**POMGNT1 (Protein O-linked-mannose beta-1,2-N-acetylglucosaminyltransferase 1), Canis lupus**

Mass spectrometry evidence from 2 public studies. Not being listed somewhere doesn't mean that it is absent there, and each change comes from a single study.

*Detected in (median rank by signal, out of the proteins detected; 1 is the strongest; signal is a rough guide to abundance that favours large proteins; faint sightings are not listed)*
cerebrospinal fluid; #460 of 1000 (1 study)
endothelial colony-forming cells; #2400 of 7200 (1 study)

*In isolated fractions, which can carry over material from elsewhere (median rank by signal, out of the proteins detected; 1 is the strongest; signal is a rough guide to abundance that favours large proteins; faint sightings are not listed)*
cerebrospinal fluid, SEC fraction 5; #340 of 1200 (1 study)
cerebrospinal fluid, SEC fraction 4; #340 of 1100 (1 study)